Title: RPL12 (Uncharacterized protein), Cavia porcellus

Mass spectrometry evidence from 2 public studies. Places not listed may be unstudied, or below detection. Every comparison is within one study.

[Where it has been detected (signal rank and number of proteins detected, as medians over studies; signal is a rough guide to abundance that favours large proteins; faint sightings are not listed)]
  sclera | rank 600 of 6100 (1 study)
  choroid | rank 640 of 6700 (1 study)
  retina | rank 870 of 6600 (1 study)
  cochlea | rank 690 of 1300 (1 study)